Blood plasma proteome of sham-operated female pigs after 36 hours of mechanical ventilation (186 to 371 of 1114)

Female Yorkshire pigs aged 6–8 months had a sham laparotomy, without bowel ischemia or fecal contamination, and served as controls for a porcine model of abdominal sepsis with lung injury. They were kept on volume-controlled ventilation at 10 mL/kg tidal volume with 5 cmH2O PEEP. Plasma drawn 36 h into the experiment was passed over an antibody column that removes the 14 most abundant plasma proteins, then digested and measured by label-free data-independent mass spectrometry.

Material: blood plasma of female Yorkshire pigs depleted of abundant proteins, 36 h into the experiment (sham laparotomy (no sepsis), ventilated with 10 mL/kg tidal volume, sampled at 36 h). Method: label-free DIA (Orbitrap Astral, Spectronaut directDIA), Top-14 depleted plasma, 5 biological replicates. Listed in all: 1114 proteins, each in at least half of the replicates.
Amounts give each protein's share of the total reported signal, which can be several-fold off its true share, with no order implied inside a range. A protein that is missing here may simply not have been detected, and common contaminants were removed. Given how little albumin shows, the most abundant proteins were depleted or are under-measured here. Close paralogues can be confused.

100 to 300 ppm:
  Ig-like domain-containing protein (A0A287BAB3)
  Beta-2-microglobulin (B2M)
  CD44 antigen (CD44)
  CutA divalent cation tolerance homolog (CUTA)
  EGF containing fibulin extracellular matrix protein 1 (EFEMP1)
  Exostosin like glycosyltransferase 2 (EXTL2)
  78 kDa glucose-regulated protein (HSPA5)
  Lymphocyte cytosolic protein 1 (LCP1)
  L-lactate dehydrogenase B chain (LDHB)
  Hepatocyte growth factor-like protein (MST1)
  Xaa-Pro dipeptidase (PEPD)
  Sphingomyelin phosphodiesterase (SMPD1)
  Osteopontin (SPP1)

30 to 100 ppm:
  Ig-like domain-containing protein (A0A075B7I9)
  Ig-like domain-containing protein (A0A075B7J0)
  Ig-like domain-containing protein (A0A286ZIM1)
  Ig-like domain-containing protein (A0A286ZMU4)
  Ig-like domain-containing protein (A0A287ALJ6)
  Uncharacterized protein (A0A287ANU5)
  Ig-like domain-containing protein (A0A287AP28)
  Ig-like domain-containing protein (A0A287APG4)
  Ig-like domain-containing protein (A0A287AYC4)
  Uncharacterized protein (A0A287BDV3)
  Ig-like domain-containing protein (A0A287BH28)
  40S ribosomal protein S6 (A0A287BPA1)
  Ig-like domain-containing protein (A0A5G2R9V1)
  Ig-like domain-containing protein (A0A8W4FA34)
  Ig-like domain-containing protein (A0A8W4FEL9)
  Ig-like domain-containing protein (A0A8W4FGI9)
  LRRCT domain-containing protein (A0A8W4FMA6)
  Ig-like domain-containing protein (A0A8W4FNE8)
  Ig-like domain-containing protein (A0A8W4FQ38)
  Aggrecan core protein (ACAN)
  Angiotensin-converting enzyme (ACE)
  ADAM metallopeptidase with thrombospondin type 1 motif 13 (ADAMTS13)
  Aspartylglucosaminidase (AGA)
  Ankyrin repeat domain 12 (ANKRD12)
  Aminopeptidase N (ANPEP)
  Adipocyte plasma membrane-associated protein (APMAP)
  Apolipoprotein A-II (APOA2)
  Apolipoprotein C-II (APOC2)
  Apolipoprotein C-IV (APOC4)
  Apolipoprotein R (APOR)
  Arylsulfatase G (ARSG)
  NAD(P)(+)--arginine ADP-ribosyltransferase (ART3)
  Brain abundant membrane attached signal protein 1 (BASP1)
  BPI fold-containing family A member 1 (BPIFA1)
  Complement C1q C chain (C1QC)
  Catalase (CAT)
  CD55 molecule (Cromer blood group) (CD55)
  CD93 molecule (CD93)
  Cadherin-1 (CDH1)
  Cadherin-5 (CDH5)
  Complement factor D (CFD)
  Cell adhesion molecule L1 like (CHL1)
  C-type lectin domain containing 11A (CLEC11A)
  Collagen alpha-1(I) chain preproprotein (COL1A1)
  Collectin subfamily member 10 (COLEC10)
  Collectin-11 (COLEC11)
  Cartilage oligomeric matrix protein (COMP)
  Cellular repressor of E1A stimulateds 1 (CREG1)
  Carboxypeptidase (CTSA)
  Cathepsin B (CTSB)
  Dipeptidyl peptidase 1 (CTSC)
  Cathepsin D (CTSD)
  Cathepsin K (CTSK)
  Procathepsin L (CTSL)
  Dystroglycan 1 (DAG1)
  Dipeptidyl peptidase 4 (DPP4)
  Enoyl-CoA hydratase, mitochondrial (ECHS1)
  Ectonucleotide pyrophosphatase/phosphodiesterase 2 (ENPP2)
  Aminopeptidase (ERAP1)
  Exostosin glycosyltransferase 2 (EXT2)
  Coagulation factor XI (F11)
  Coagulation factor V (F5)
  Filamin A (FLNA)
  Filamin B (FLNB)
  Vascular endothelial growth factor receptor 3 (FLT4)
  Folate receptor alpha (FOLR1)
  Alpha-L-fucosidase (FUCA2)
  Glycoprotein 2 (GP2)
  Granulin precursor (GRN)
  Hexose-6-phosphate dehydrogenase/glucose 1-dehydrogenase (H6PD)
  Homogentisate 1,2-dioxygenase (HGD)
  60 kDa heat shock protein, mitochondrial (HSPD1)
  Heparan sulfate proteoglycan 2 (HSPG2)
  Immunoglobulin superfamily DCC subclass member 4 (IGDCC4)
  Insulin-like growth factor 2 (IGF2)
  Insulin-like growth factor-binding protein 2 (IGFBP2)
  Insulin-like growth factor-binding protein 3 (IGFBP3)
  Insulin-like growth factor-binding protein 4 (IGFBP4)
  Keratin 18 (KRT18)
  Legumain (LGMN)
  Lipase G, endothelial type (LIPG)
  Alpha-amylase (LOC100153854)
  BPTI/Kunitz inhibitor domain-containing protein (LOC100158011)
  IF rod domain-containing protein (LOC100621351)
  Endogenous retrovirus group V member 2 Env polyprotein (LOC100624077)
  C-type lectin domain-containing protein (LOC100624628)
  Lysyl oxidase homolog (LOX)
  Leukotriene A(4) hydrolase (LTA4H)
  Alpha-mannosidase (MAN2B1)
  MBL associated serine protease 1 (MASP1)
  MBL associated serine protease 2 (MASP2)
  Malic enzyme (ME1)
  receptor protein-tyrosine kinase (MERTK)
  Coagulation factor VIII (MPP1)
  Macrophage mannose receptor 1 (MRC1)
  Myocilin (MYOC)
  Myozenin-1 (MYOZ1)
  Protein kinase C-binding protein NELL2 (NELL2)
  Nidogen 1 (NID1)
  Protegrin-3 (NPG3)
  Mimecan (OGN)
  Olfactomedin like 3 (OLFML3)
  Osteomodulin (OMD)
  Lysozyme C-1 (P12067)
  Sodium/potassium ATPase inhibitor SPAI-2 (P16225)
  Procollagen C-endopeptidase enhancer (PCOLCE)
  Protein disulfide-isomerase (PDIA3)
  Profilin (PFN1)
  Phosphoglucomutase 2 (PGM2)
  Polymeric immunoglobulin receptor (PIGR)
  Platelet-activating factor acetylhydrolase (PLA2G7)
  Plastin-3 (PLS3)
  Phospholipid transfer protein (PLTP)
  Periostin (POSTN)
  Platelet basic protein (PPBP)
  Prosaposin (PSAP)
  Proteasome subunit alpha type (PSMA1)
  Proteasome subunit alpha type-2 (PSMA2)
  Proteasome subunit alpha type (PSMA4)
  Proteasome subunit alpha type (PSMA5)
  Proteasome subunit alpha type (PSMA7)
  Proteasome subunit beta (PSMB1)
  Proteasome subunit beta (PSMB2)
  Proteasome subunit beta (PSMB9)
  protein-tyrosine-phosphatase (PTPRG)
  Protein WAP-3 (Q29126)
  Ribonuclease 4 (RNASE4)
  Ubiquitin-ribosomal protein eS31 fusion protein (RPS27A)
  Solute carrier family 3 member 2 (SLC3A2)
  Sphingomyelin phosphodiesterase acid like 3B (SMPDL3B)
  Transferrin receptor protein 1 (TFRC)
  Thrombospondin 1 (THBS1)
  Thrombospondin 4 (THBS4)
  Talin 1 (TLN1)
  Tropomyosin alpha-4 chain (TPM4)
  Vasorin (VASN)
  Vascular cell adhesion molecule 1 (VCAM1)
  Wiskott-Aldrich syndrome protein family member (WASF2)
  WD repeat domain 1 (WDR1)

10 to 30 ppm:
  C-C motif chemokine (A0A286ZQ00)
  Ig-like domain-containing protein (A0A8W4FEK6)
  Ig-like domain-containing protein (A0A8W4FGK7)
  Ig-like domain-containing protein (A0A8W4FHQ3)
  Actin, cytoplasmic 1 (ACTB)
  Actin beta like 2 (ACTBL2)
  Aminoacylase-1 (ACY1)
  ADAMTS like 2 (ADAMTSL2)
  Angiopoietin like 3 (ANGPTL3)
  CD109 antigen isoform 1 preproprotein (CD109)
  Cartilage intermediate layer protein 2 (CILP2)
  Collagen type I alpha 2 chain (COL1A2)
  Receptor protein-tyrosine kinase (EGFR)
  Beta-enolase (ENO3)
  Gamma-interferon-inducible-lysosomal thiol reductase (IFI30)
  Laminin subunit beta 1 (LAMB1)
  Lipocalin 2 (LCN2)
  L-lactate dehydrogenase A chain (LDHA)
  Lactoperoxidase (LPO)
  Matrix Gla protein (MGP)
  Maestro heat like repeat family member 1 (MROH1)
  Neuroblastoma suppressor of tumorigenicity 1 (NBL1)
  Neuropilin (NRP2)
  Oncostatin M receptor (OSMR)
  Phospholipase B-like (PLBD2)
  Plexin domain containing 2 (PLXDC2)
  Proteasome subunit alpha type (PSMA3)
  Proteasome subunit beta (PSMB10)
  Prostaglandin-H2 D-isomerase (PTGDS)
  Alpha-1,4 glucan phosphorylase (PYGL)
  N-sulfoglucosamine sulfohydrolase (SGSH)
  Superoxide dismutase (SOD3)
  Triosephosphate isomerase (TPI1)
  von Willebrand factor C and EGF domains (VWCE)